## Plasma membrane-enriched proteome of human neuroblastoma xenograft model CHLA-79 grown in mice (1 to 252 of 4540)

Tumors from the CHLA-79 neuroblastoma model were grown as xenografts in mice. Plasma membranes were then enriched from the tumor homogenate by sucrose density gradient centrifugation. The goal was to chart cell-surface proteins of neuroblastoma, an embryonal tumor of the sympathoadrenal lineage, as candidate immunotherapy targets.

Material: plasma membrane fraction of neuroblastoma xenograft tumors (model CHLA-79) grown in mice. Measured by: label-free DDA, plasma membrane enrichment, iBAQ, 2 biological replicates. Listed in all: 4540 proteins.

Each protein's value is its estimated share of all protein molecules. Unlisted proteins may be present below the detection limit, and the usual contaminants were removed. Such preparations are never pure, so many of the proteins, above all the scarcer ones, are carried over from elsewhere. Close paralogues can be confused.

TUBA1B (Tubulin alpha-1B chain) [P68363]: 3%, usual location: cytoplasm and cytoskeleton; GNB2 (Guanine nucleotide-binding protein G(I)/G(S)/G(T) subunit beta-2) [P62879]: 1.8%, usual location: cytoplasm and perinuclear region; ACTG1 (Actin, cytoplasmic 2) [P63261]: 1.8%, usual location: cytoplasm and cytoskeleton; TUBB4B (Tubulin beta-4B chain) [P68371]: 1.6%, usual location: cytoplasm and cytoskeleton; H4C1 (Histone H4) [P62805]: 1.4%, usual location: nucleus and chromosome; CD81 (CD81 antigen) [P60033]: 1.2%, usual location: cell membrane and basolateral cell membrane; CFL1 (Cofilin-1) [P23528]: 1%, usual location: nucleus and cytoplasm; GNB1 (Guanine nucleotide-binding protein G(I)/G(S)/G(T) subunit beta-1) [P62873]: 0.92%; TUBB (Tubulin beta chain) [P07437]: 0.88%, usual location: cytoplasm and cytoskeleton; HSPA5 (Endoplasmic reticulum chaperone BiP) [P11021]: 0.88%, usual location: endoplasmic reticulum and melanosome; CHGA (Chromogranin-A) [P10645]: 0.87%, usual location: secreted and cytoplasmic vesicle; PDIA6 (Protein disulfide-isomerase A6) [Q15084]: 0.74%, usual location: endoplasmic reticulum and cell membrane; GAPDH (Glyceraldehyde-3-phosphate dehydrogenase) [P04406]: 0.74%, usual location: cytoplasm and cytosol; THY1 (Thy-1 membrane glycoprotein) [P04216]: 0.6%, usual location: cell membrane; PPIB (Peptidyl-prolyl cis-trans isomerase B) [P23284]: 0.6%, usual location: virion and endoplasmic reticulum; GNG4 (Guanine nucleotide-binding protein G(I)/G(S)/G(O) subunit gamma-4) [P50150]: 0.6%, usual location: cell membrane.
EEF1A1/EEF1A1P5 (Elongation factor 1-alpha 1) [P68104]: 0.58%, usual location: cytoplasm and nucleus; HSP90B1 (Endoplasmin) [P14625]: 0.57%, usual location: endoplasmic reticulum and sarcoplasmic reticulum lumen; TUBB2B (Tubulin beta-2B chain) [Q9BVA1]: 0.56%, usual location: cytoplasm and cytoskeleton; HSP90AA1 (Heat shock protein HSP 90-alpha) [P07900]: 0.54%, usual location: nucleus and cytoplasm; YWHAE (14-3-3 protein epsilon) [P62258]: 0.53%, usual location: nucleus and cytoplasm; DBH (Dopamine beta-hydroxylase) [P09172]: 0.53%, usual location: cytoplasmic vesicle and secretory vesicle lumen; GNG3 (Guanine nucleotide-binding protein G(I)/G(S)/G(O) subunit gamma-3) [P63215]: 0.52%, usual location: cell membrane; LRRC59 (Leucine-rich repeat-containing protein 59) [Q96AG4]: 0.51%, usual location: microsome membrane and endoplasmic reticulum; YWHAQ (14-3-3 protein theta) [P27348]: 0.48%, usual location: cytoplasm; H2AC20/H2AC18 (Histone H2A type 2-C) [Q16777]: 0.47%, usual location: nucleus and chromosome; HSP90AB1 (Heat shock protein HSP 90-beta) [P08238]: 0.47%, usual location: cytoplasm and melanosome; CYB561 (Transmembrane ascorbate-dependent reductase CYB561) [P49447]: 0.45%, usual location: cytoplasmic vesicle and secretory vesicle; ATP5F1B (ATP synthase F(1) complex subunit beta, mitochondrial) [P06576]: 0.45%, usual location: mitochondrion; PDIA3 (Protein disulfide-isomerase A3) [P30101]: 0.45%, usual location: endoplasmic reticulum and melanosome; RAB7A (Ras-related protein Rab-7a) [P51149]: 0.43%, usual location: cytoplasmic vesicle and phagosome membrane; RPLP2 (Large ribosomal subunit protein P2) [P05387]: 0.43%.
CALR (Calreticulin) [P27797]: 0.43%, usual location: endoplasmic reticulum and cytoplasm; HSPA8 (Heat shock cognate 71 kDa protein) [P11142]: 0.43%, usual location: cytoplasm and melanosome; PKM (Pyruvate kinase PKM) [P14618]: 0.4%, usual location: cytoplasm and nucleus; CALM3/CALM2/CALM1 (Calmodulin-3) [P0DP25]: 0.39%, usual location: cytoplasm and cytoskeleton; ATP5F1A (ATP synthase F(1) complex subunit alpha, mitochondrial) [P25705]: 0.39%, usual location: mitochondrion and cell membrane; PHB1 (Prohibitin 1) [P35232]: 0.38%, usual location: mitochondrion and nucleus; CYB5R3 (NADH-cytochrome b5 reductase 3) [P00387]: 0.38%, usual location: endoplasmic reticulum and mitochondrion; GNAI2 (Guanine nucleotide-binding protein G(i) subunit alpha-2) [P04899]: 0.38%, usual location: cytoplasm and cytoskeleton; ATP1A3 (Sodium/potassium-transporting ATPase subunit alpha-3) [P13637]: 0.36%, usual location: cell membrane; H3C1/H3-4/H3-5 (Histone H3.1) [P68431]: 0.36%, seen in 1 of 2, usual location: nucleus and chromosome; COX7A2 (Cytochrome c oxidase subunit 7A2, mitochondrial) [P14406]: 0.34%, usual location: mitochondrion; YWHAZ (14-3-3 protein zeta/delta) [P63104]: 0.34%, usual location: cytoplasm and melanosome; GNAO1 (Guanine nucleotide-binding protein G(o) subunit alpha) [P09471]: 0.34%, usual location: cell membrane and membrane; PPIA (Peptidyl-prolyl cis-trans isomerase A) [P62937]: 0.33%, usual location: cytoplasm and secreted; RPL12 (Large ribosomal subunit protein uL11) [P30050]: 0.32%, usual location: cytoplasm; CANX (Calnexin) [P27824]: 0.3%, usual location: endoplasmic reticulum and mitochondrion.
RPN2 (Dolichyl-diphosphooligosaccharide--protein glycosyltransferase subunit 2) [P04844]: 0.3%, usual location: endoplasmic reticulum; VDAC1 (Non-selective voltage-gated ion channel VDAC1) [P21796]: 0.3%, usual location: mitochondrion and cell membrane; FIS1 (Mitochondrial fission 1 protein) [Q9Y3D6]: 0.3%, usual location: mitochondrion and peroxisome; P4HB (Protein disulfide-isomerase) [P07237]: 0.29%, usual location: endoplasmic reticulum and melanosome; ALDOA (Fructose-bisphosphate aldolase A) [P04075]: 0.29%, usual location: cytoplasm and myofibril; VAMP3 (Vesicle-associated membrane protein 3) [Q15836]: 0.28%, usual location: early endosome membrane and recycling endosome membrane; GNAI3 (Guanine nucleotide-binding protein G(i) subunit alpha-3) [P08754]: 0.27%, usual location: cytoplasm and cell membrane; ATP6V1B2 (V-type proton ATPase subunit B, brain isoform) [P21281]: 0.27%, usual location: apical cell membrane and melanosome; RPL30 (Large ribosomal subunit protein eL30) [P62888]: 0.27%, usual location: cytoplasm; ATP6V1G1 (V-type proton ATPase subunit G 1) [O75348]: 0.26%, usual location: apical cell membrane; RPLP1 (Large ribosomal subunit protein P1) [P05386]: 0.26%; GFRA3 (GDNF family receptor alpha-3) [O60609]: 0.26%, usual location: cell membrane; RAB5C (Ras-related protein Rab-5C) [P51148]: 0.25%, usual location: cell membrane and early endosome membrane; NCAM1 (Neural cell adhesion molecule 1) [P13591]: 0.25%, usual location: cell membrane and secreted; RAB2A (Ras-related protein Rab-2A) [P61019]: 0.25%, usual location: endoplasmic reticulum and melanosome; SET (Protein SET) [Q01105]: 0.25%, usual location: cytoplasm and cytosol.
CISD2 (CDGSH iron-sulfur domain-containing protein 2) [Q8N5K1]: 0.25%, usual location: endoplasmic reticulum and mitochondrion; ATP6V0A1 (V-type proton ATPase 116 kDa subunit a 1) [Q93050]: 0.25%, usual location: cytoplasmic vesicle and clathrin-coated vesicle membrane; PHB2 (Prohibitin-2) [Q99623]: 0.25%, usual location: mitochondrion and cytoplasm; ATP6V1A (V-type proton ATPase catalytic subunit A) [P38606]: 0.25%, usual location: cytoplasm and cytosol; CHGB (Secretogranin-1) [P05060]: 0.25%, usual location: secreted; PRKCSH (Glucosidase 2 subunit beta) [P14314]: 0.24%, usual location: endoplasmic reticulum; NME1 (Nucleoside diphosphate kinase A) [P15531]: 0.24%, usual location: cytoplasm and nucleus; TM9SF2 (Transmembrane 9 superfamily member 2) [Q99805]: 0.24%, usual location: endosome membrane and Golgi; ANXA5 (Annexin A5) [P08758]: 0.23%; H3C15 (Histone H3.2) [Q71DI3]: 0.23%, usual location: nucleus and chromosome; RPLP0/RPLP0P6 (Large ribosomal subunit protein uL10) [P05388]: 0.23%, usual location: nucleus and cytoplasm; SEC61G (Protein transport protein Sec61 subunit gamma) [P60059]: 0.23%, usual location: endoplasmic reticulum; CALU (Calumenin) [O43852]: 0.23%, usual location: endoplasmic reticulum and Golgi; RPS27A (Ubiquitin-ribosomal protein eS31 fusion protein) [P62979]: 0.23%, usual location: cytoplasm and nucleus; SCAMP3 (Secretory carrier-associated membrane protein 3) [O14828]: 0.22%, usual location: membrane; RPN1 (Dolichyl-diphosphooligosaccharide--protein glycosyltransferase subunit 1) [P04843]: 0.22%, usual location: endoplasmic reticulum and melanosome.
SSR4 (Translocon-associated protein subunit delta) [P51571]: 0.22%, usual location: endoplasmic reticulum; ARHGDIA (Rho GDP-dissociation inhibitor 1) [P52565]: 0.22%, usual location: cytoplasm; VGF (Neurosecretory protein VGF) [O15240]: 0.21%, usual location: secreted and cytoplasmic vesicle; TMED10 (Transmembrane emp24 domain-containing protein 10) [P49755]: 0.21%, usual location: endoplasmic reticulum and Golgi; CLTC (Clathrin heavy chain 1) [Q00610]: 0.21%, usual location: cytoplasmic vesicle membrane and membrane; SCARB2 (Lysosome membrane protein 2) [Q14108]: 0.2%, usual location: lysosome; STXBP1 (Syntaxin-binding protein 1) [P61764]: 0.2%, usual location: cytoplasm and cytosol; HSPD1 (60 kDa heat shock protein, mitochondrial) [P10809]: 0.2%, usual location: mitochondrion; ATP1B1 (Sodium/potassium-transporting ATPase subunit beta-1) [P05026]: 0.2%, usual location: cell membrane and apical cell membrane; ARL6IP5 (PRA1 family protein 3) [O75915]: 0.2%, usual location: endoplasmic reticulum and cell membrane; GANAB (Neutral alpha-glucosidase AB) [Q14697]: 0.2%, usual location: endoplasmic reticulum and Golgi; PFN1 (Profilin-1) [P07737]: 0.2%, usual location: cytoplasm and cytoskeleton; ENO1 (Alpha-enolase) [P06733]: 0.2%, usual location: cytoplasm and cell membrane; PGK1 (Phosphoglycerate kinase 1) [P00558]: 0.19%, usual location: cytoplasm and cytosol; RPL23 (Large ribosomal subunit protein uL14) [P62829]: 0.19%, usual location: cytoplasm; SEC22B (Vesicle-trafficking protein SEC22b) [O75396]: 0.19%, usual location: endoplasmic reticulum and Golgi.
ATP1A1 (Sodium/potassium-transporting ATPase subunit alpha-1) [P05023]: 0.19%, usual location: cell membrane and basolateral cell membrane; VCP (Transitional endoplasmic reticulum ATPase) [P55072]: 0.19%, usual location: cytoplasm and cytosol; ACTC1 (Actin, alpha cardiac muscle 1) [P68032]: 0.19%, usual location: cytoplasm and cytoskeleton; PTRH2 (Peptidyl-tRNA hydrolase 2, mitochondrial) [Q9Y3E5]: 0.19%, usual location: mitochondrion; RPL10A (Large ribosomal subunit protein uL1) [P62906]: 0.19%, usual location: cytoplasm; ATP6V0D1 (V-type proton ATPase subunit d 1) [P61421]: 0.19%, usual location: membrane and lysosome; RPL18 (Large ribosomal subunit protein eL18) [Q07020]: 0.18%, usual location: cytoplasm and cytosol; ATP2A2 (Sarcoplasmic/endoplasmic reticulum calcium ATPase 2) [P16615]: 0.18%, usual location: endoplasmic reticulum and sarcoplasmic reticulum membrane; HYOU1 (Hypoxia up-regulated protein 1) [Q9Y4L1]: 0.18%, usual location: endoplasmic reticulum; TUBB3 (Tubulin beta-3 chain) [Q13509]: 0.18%, usual location: cytoplasm and cytoskeleton; BSG (Basigin) [P35613]: 0.18%, usual location: melanosome and cell membrane; FXYD6 (FXYD domain-containing ion transport regulator 6) [Q9H0Q3]: 0.18%, usual location: cell membrane; ANXA2 (Annexin A2) [P07355]: 0.18%, usual location: secreted and extracellular space; NDUFA5 (NADH dehydrogenase [ubiquinone] 1 alpha subcomplex subunit 5) [Q16718]: 0.18%, usual location: mitochondrion; TH (Tyrosine 3-monooxygenase) [P07101]: 0.18%, usual location: cytoplasm and perinuclear region; PEBP1 (Phosphatidylethanolamine-binding protein 1) [P30086]: 0.18%, usual location: cytoplasm.
GNG2 (Guanine nucleotide-binding protein G(I)/G(S)/G(O) subunit gamma-2) [P59768]: 0.17%, usual location: cell membrane; UCHL1 (Ubiquitin carboxyl-terminal hydrolase isozyme L1) [P09936]: 0.17%, usual location: cytoplasm and endoplasmic reticulum; LAMTOR5 (Ragulator complex protein LAMTOR5) [O43504]: 0.17%, usual location: lysosome and cytoplasm; SLC3A2 (Amino acid transporter heavy chain SLC3A2) [P08195]: 0.17%, usual location: apical cell membrane and cell membrane; DAD1 (Dolichyl-diphosphooligosaccharide--protein glycosyltransferase subunit DAD1) [P61803]: 0.16%, usual location: endoplasmic reticulum; SLC7A5 (Large neutral amino acids transporter small subunit 1) [Q01650]: 0.16%, usual location: apical cell membrane and cell membrane; YWHAG (14-3-3 protein gamma) [P61981]: 0.16%, usual location: cytoplasm and cytosol; PRAF2 (PRA1 family protein 2) [O60831]: 0.16%, usual location: endosome membrane; CKB (Creatine kinase B-type) [P12277]: 0.16%, usual location: cytoplasm and cytosol; RAB14 (Ras-related protein Rab-14) [P61106]: 0.16%, usual location: recycling endosome and early endosome membrane; HSD17B12 (Very-long-chain 3-oxoacyl-CoA reductase) [Q53GQ0]: 0.16%, usual location: endoplasmic reticulum; TUBB8 (Tubulin beta-8 chain) [Q3ZCM7]: 0.16%, usual location: cytoplasm and cytoskeleton; GNG10 (Guanine nucleotide-binding protein G(I)/G(S)/G(O) subunit gamma-10) [P50151]: 0.16%, usual location: cell membrane; RPS28 (Small ribosomal subunit protein eS28) [P62857]: 0.16%, usual location: cytoplasm and cytosol; DPYSL2 (Dihydropyrimidinase-related protein 2) [Q16555]: 0.16%, usual location: cytoplasm and cytosol; SOD1 (Superoxide dismutase [Cu-Zn]) [P00441]: 0.16%, usual location: cytoplasm and nucleus.
PDIA4 (Protein disulfide-isomerase A4) [P13667]: 0.16%, usual location: endoplasmic reticulum and melanosome; H2BC21/H2BC3/H2BC17/… (Histone H2B type 2-E) [Q16778]: 0.15%, usual location: nucleus and chromosome; CTNNB1 (Catenin beta-1) [P35222]: 0.15%, usual location: cytoplasm and nucleus; RPL4 (Large ribosomal subunit protein uL4) [P36578]: 0.15%, usual location: cytoplasm; RAC1 (Ras-related C3 botulinum toxin substrate 1) [P63000]: 0.15%, usual location: cell membrane and melanosome; RPL7A (Large ribosomal subunit protein eL8) [P62424]: 0.15%, usual location: cytoplasm; NPM1 (Nucleophosmin) [P06748]: 0.15%, usual location: nucleus and nucleolus; ATP6V1E1 (V-type proton ATPase subunit E 1) [P36543]: 0.14%, usual location: apical cell membrane and cytoplasmic vesicle; DDOST (Dolichyl-diphosphooligosaccharide--protein glycosyltransferase 48 kDa subunit) [P39656]: 0.14%, usual location: endoplasmic reticulum; TMED9 (Transmembrane emp24 domain-containing protein 9) [Q9BVK6]: 0.14%, usual location: endoplasmic reticulum and Golgi; RPL14 (Large ribosomal subunit protein eL14) [P50914]: 0.14%, usual location: cytoplasm; TUBA1C (Tubulin alpha-1C chain) [Q9BQE3]: 0.14%, usual location: cytoplasm and cytoskeleton; CCT2 (T-complex protein 1 subunit beta) [P78371]: 0.14%, usual location: cytoplasm; ARF4 (ADP-ribosylation factor 4) [P18085]: 0.14%, usual location: Golgi and membrane; EEF2 (Elongation factor 2) [P13639]: 0.14%, usual location: cytoplasm and nucleus; ATP5PO (ATP synthase peripheral stalk subunit OSCP, mitochondrial) [P48047]: 0.14%, usual location: mitochondrion.
ARL8B (ADP-ribosylation factor-like protein 8B) [Q9NVJ2]: 0.14%, usual location: late endosome membrane and lysosome; SLC31A1 (High affinity copper uptake protein 1) [O15431]: 0.14%, usual location: cell membrane and early endosome membrane; ATP1B3 (Sodium/potassium-transporting ATPase subunit beta-3) [P54709]: 0.13%, usual location: apical cell membrane and basolateral cell membrane; ATP6V1F (V-type proton ATPase subunit F) [Q16864]: 0.13%, usual location: cytoplasmic vesicle and secretory vesicle; LGALS1 (Galectin-1) [P09382]: 0.13%, usual location: secreted and extracellular space; RCN2 (Reticulocalbin-2) [Q14257]: 0.13%, usual location: endoplasmic reticulum; UBE2N/UBE2NL (Ubiquitin-conjugating enzyme E2 N) [P61088]: 0.13%, usual location: nucleus and cytoplasm; PGRMC2 (Membrane-associated progesterone receptor component 2) [O15173]: 0.13%, usual location: membrane and nucleus; NME2 (Nucleoside diphosphate kinase B) [P22392]: 0.13%, usual location: cytoplasm and cell projection; NAP1L1 (Nucleosome assembly protein 1-like 1) [P55209]: 0.13%, usual location: nucleus and melanosome; TECR (Very-long-chain enoyl-CoA reductase) [Q9NZ01]: 0.13%, usual location: endoplasmic reticulum; IER3IP1 (Immediate early response 3-interacting protein 1) [Q9Y5U9]: 0.13%, usual location: endoplasmic reticulum; RHOA (Transforming protein RhoA) [P61586]: 0.13%, usual location: cell membrane and cytoplasm; VAPB (Vesicle-associated membrane protein-associated protein B/C) [O95292]: 0.13%, usual location: endoplasmic reticulum; GNA13 (Guanine nucleotide-binding protein subunit alpha-13) [Q14344]: 0.13%, usual location: cell membrane and melanosome; CYB5B (Cytochrome b5 type B) [O43169]: 0.13%, usual location: mitochondrion.
CYCS (Cytochrome c) [P99999]: 0.12%, usual location: mitochondrion; ATP5ME (ATP synthase F(0) complex subunit e, mitochondrial) [P56385]: 0.12%, usual location: mitochondrion; EEF1A2 (Elongation factor 1-alpha 2) [Q05639]: 0.12%, usual location: endoplasmic reticulum; SPCS1 (Signal peptidase complex subunit 1) [Q9Y6A9]: 0.12%, usual location: endoplasmic reticulum; CTNNA1 (Catenin alpha-1) [P35221]: 0.12%, usual location: cytoplasm and cytoskeleton; STX1A (Syntaxin-1A) [Q16623]: 0.12%, usual location: cytoplasmic vesicle and secretory vesicle; RPL9 (Large ribosomal subunit protein uL6) [P32969]: 0.12%, usual location: cytoplasm; ANP32A (Acidic leucine-rich nuclear phosphoprotein 32 family member A) [P39687]: 0.12%, usual location: nucleus and cytoplasm; TOMM22 (Mitochondrial import receptor subunit TOM22 homolog) [Q9NS69]: 0.12%, usual location: mitochondrion; VAPA (Vesicle-associated membrane protein-associated protein A) [Q9P0L0]: 0.12%, usual location: endoplasmic reticulum and cell membrane; SCAMP1 (Secretory carrier-associated membrane protein 1) [O15126]: 0.12%, usual location: Golgi and recycling endosome membrane; RUVBL1 (RuvB-like 1) [Q9Y265]: 0.12%, usual location: nucleus and nucleoplasm; ATP6V1D (V-type proton ATPase subunit D) [Q9Y5K8]: 0.12%, usual location: membrane and cytoplasmic vesicle; RHOG (Rho-related GTP-binding protein RhoG) [P84095]: 0.12%, usual location: cell membrane; COMT (Catechol O-methyltransferase) [P21964]: 0.12%, usual location: cytoplasm and cell membrane; LDHB (L-lactate dehydrogenase B chain) [P07195]: 0.12%, usual location: cytoplasm and mitochondrion.
CKAP4 (Cytoskeleton-associated protein 4) [Q07065]: 0.11%, usual location: endoplasmic reticulum and cell membrane; APMAP (Adipocyte plasma membrane-associated protein) [Q9HDC9]: 0.11%, usual location: membrane; GNA11 (Guanine nucleotide-binding protein subunit alpha-11) [P29992]: 0.11%, usual location: cell membrane and cytoplasm; ST13/ST13P5/ST13P4 (Hsc70-interacting protein) [P50502]: 0.11%, usual location: cytoplasm; PRDX2 (Peroxiredoxin-2) [P32119]: 0.11%, usual location: cytoplasm; RAB11B (Ras-related protein Rab-11B) [Q15907]: 0.11%, usual location: recycling endosome membrane and cytoplasmic vesicle; GNB4 (Guanine nucleotide-binding protein subunit beta-4) [Q9HAV0]: 0.11%; ATP5MK (ATP synthase F(0) complex subunit k, mitochondrial) [Q96IX5]: 0.11%, usual location: mitochondrion; UQCRH (Cytochrome b-c1 complex subunit 6, mitochondrial) [P07919]: 0.11%, usual location: mitochondrion; RAN (GTP-binding nuclear protein Ran) [P62826]: 0.11%, usual location: nucleus and cytoplasm; SSR3 (Translocon-associated protein subunit gamma) [Q9UNL2]: 0.11%, usual location: endoplasmic reticulum; CNPY2 (Protein canopy homolog 2) [Q9Y2B0]: 0.11%, usual location: endoplasmic reticulum; TMEM205 (Transmembrane protein 205) [Q6UW68]: 0.11%, usual location: membrane; SDCBP (Syntenin-1) [O00560]: 0.1%, usual location: cell junction and focal adhesion; GOSR2 (Golgi SNAP receptor complex member 2) [O14653]: 0.1%, usual location: Golgi and endoplasmic reticulum; PSME3 (Proteasome activator complex subunit 3) [P61289]: 0.1%, usual location: nucleus and cytoplasm.
RPS5 (Small ribosomal subunit protein uS7) [P46782]: 0.1%, usual location: cytoplasm and nucleus; MDH2 (Malate dehydrogenase, mitochondrial) [P40926]: 0.1%, usual location: mitochondrion; ATP5PF (ATP synthase peripheral stalk subunit F6, mitochondrial) [P18859]: 0.1%, usual location: mitochondrion; GLG1 (Golgi apparatus protein 1) [Q92896]: 0.1%, usual location: Golgi and cytoplasm; TMED4 (Transmembrane emp24 domain-containing protein 4) [Q7Z7H5]: 0.1%, usual location: endoplasmic reticulum; ESYT1 (Extended synaptotagmin-1) [Q9BSJ8]: 0.1%, usual location: endoplasmic reticulum and cell membrane; LAMTOR1 (Ragulator complex protein LAMTOR1) [Q6IAA8]: 0.1%, usual location: lysosome and late endosome membrane; TMED5 (Transmembrane emp24 domain-containing protein 5) [Q9Y3A6]: 0.1%, usual location: endoplasmic reticulum and Golgi; YWHAB (14-3-3 protein beta/alpha) [P31946]: 0.1%, usual location: cytoplasm and melanosome; RALA (Ras-related protein Ral-A) [P11233]: 0.1%, usual location: cell membrane and cleavage furrow; NDRG1 (Protein NDRG1) [Q92597]: 0.1%, usual location: cytoplasm and cytosol; EEF1B2 (Elongation factor 1-beta) [P24534]: 0.1%; STOML2 (Stomatin-like protein 2, mitochondrial) [Q9UJZ1]: 0.099%, usual location: cell membrane and mitochondrion; PRDX6 (Peroxiredoxin-6) [P30041]: 0.099%, usual location: cytoplasm and lysosome; TOMM70 (Mitochondrial import receptor subunit TOM70) [O94826]: 0.099%, usual location: mitochondrion; MCFD2 (Multiple coagulation factor deficiency protein 2) [Q8NI22]: 0.098%, usual location: endoplasmic reticulum and Golgi.
RPL10 (Large ribosomal subunit protein uL16) [P27635]: 0.098%, usual location: cytoplasm; LMAN1 (Protein ERGIC-53) [P49257]: 0.097%, usual location: endoplasmic reticulum and Golgi; RANBP1 (Ran-specific GTPase-activating protein) [P43487]: 0.097%; HACD3 (Very-long-chain (3R)-3-hydroxyacyl-CoA dehydratase 3) [Q9P035]: 0.097%, usual location: endoplasmic reticulum; FLOT1 (Flotillin-1) [O75955]: 0.097%, usual location: cell membrane and endosome; ATP2B1 (Plasma membrane calcium-transporting ATPase 1) [P20020]: 0.096%, usual location: cell membrane and basolateral cell membrane; HRAS (GTPase HRas) [P01112]: 0.096%, usual location: cell membrane and Golgi; GNAQ (Guanine nucleotide-binding protein G(q) subunit alpha) [P50148]: 0.096%, usual location: cell membrane and Golgi; GAL (Galanin peptides) [P22466]: 0.096%, usual location: secreted; SNAP25 (Synaptosomal-associated protein 25) [P60880]: 0.095%, usual location: cytoplasm and perinuclear region; PCSK1N (ProSAAS) [Q9UHG2]: 0.095%, usual location: secreted and Golgi; FLOT2 (Flotillin-2) [Q14254]: 0.095%, usual location: cell membrane and membrane; PGAM1 (Phosphoglycerate mutase 1) [P18669]: 0.094%; MYL12B (Myosin regulatory light chain 12B) [O14950]: 0.093%; SRPRB (Signal recognition particle receptor subunit beta) [Q9Y5M8]: 0.093%, usual location: endoplasmic reticulum; RPL22 (Large ribosomal subunit protein eL22) [P35268]: 0.093%, usual location: cytoplasm.
CRH (Corticoliberin) [P06850]: 0.092%, usual location: secreted; SURF4 (Surfeit locus protein 4) [O15260]: 0.092%, usual location: endoplasmic reticulum and Golgi; UQCRC2 (Cytochrome b-c1 complex subunit 2, mitochondrial) [P22695]: 0.092%, usual location: mitochondrion; RPL8 (Large ribosomal subunit protein uL2) [P62917]: 0.092%, usual location: cytoplasm; PAICS (Bifunctional phosphoribosylaminoimidazole carboxylase/phosphoribosylaminoimidazole succinocarboxamide synthetase) [P22234]: 0.092%; TM9SF3 (Transmembrane 9 superfamily member 3) [Q9HD45]: 0.092%, usual location: membrane; LAMTOR3 (Ragulator complex protein LAMTOR3) [Q9UHA4]: 0.091%, usual location: late endosome membrane; TMEM165 (Putative divalent cation/proton antiporter TMEM165) [Q9HC07]: 0.091%, usual location: Golgi; VAT1 (Synaptic vesicle membrane protein VAT-1 homolog) [Q99536]: 0.091%, usual location: cytoplasm and mitochondrion; RPS12 (Small ribosomal subunit protein eS12) [P25398]: 0.091%, usual location: cytoplasm and nucleus; RPL17 (Large ribosomal subunit protein uL22) [P18621]: 0.09%, usual location: cytoplasm; GDAP1 (Ganglioside-induced differentiation-associated protein 1) [Q8TB36]: 0.09%, usual location: mitochondrion and cytoplasm; RAB1A (Ras-related protein Rab-1A) [P62820]: 0.09%, usual location: Golgi and endoplasmic reticulum; SPCS2 (Signal peptidase complex subunit 2) [Q15005]: 0.089%, usual location: endoplasmic reticulum; VDAC2 (Non-selective voltage-gated ion channel VDAC2) [P45880]: 0.089%, usual location: mitochondrion and membrane; TM9SF4 (Transmembrane 9 superfamily member 4) [Q92544]: 0.088%, usual location: membrane and Golgi.
SLC25A13 (Electrogenic aspartate/glutamate antiporter SLC25A13, mitochondrial) [Q9UJS0]: 0.088%, usual location: mitochondrion; PFDN4 (Prefoldin subunit 4) [Q9NQP4]: 0.088%, usual location: nucleus and cytoplasm; RPS7 (Small ribosomal subunit protein eS7) [P62081]: 0.088%, usual location: cytoplasm and cytoskeleton; HNRNPK (Heterogeneous nuclear ribonucleoprotein K) [P61978]: 0.087%, usual location: cytoplasm and nucleus; TMED2 (Transmembrane emp24 domain-containing protein 2) [Q15363]: 0.086%, usual location: cytoplasmic vesicle membrane and cytoplasmic vesicle; MANF (Mesencephalic astrocyte-derived neurotrophic factor) [P55145]: 0.086%, usual location: secreted and endoplasmic reticulum; SYP (Synaptophysin) [P08247]: 0.085%, usual location: cytoplasmic vesicle and secretory vesicle; LDHA (L-lactate dehydrogenase A chain) [P00338]: 0.085%, usual location: cytoplasm; SRP14 (Signal recognition particle 14 kDa protein) [P37108]: 0.085%, usual location: cytoplasm; NDUFS4 (NADH dehydrogenase [ubiquinone] iron-sulfur protein 4, mitochondrial) [O43181]: 0.084%, usual location: mitochondrion; PLD3 (5'-3' exonuclease PLD3) [Q8IV08]: 0.084%, usual location: endoplasmic reticulum and lysosome; DNAJC5 (DnaJ homolog subfamily C member 5) [Q9H3Z4]: 0.083%, usual location: cytoplasm and cytosol.

Chromogranin-A, dopamine beta-hydroxylase and CYB561 are secretory-granule proteins of catecholamine-producing cells, and they rank high here. Surface proteins CD81 and THY1 are also prominent. ER chaperones, ribosomal and mitochondrial proteins show that the membrane fraction is crude.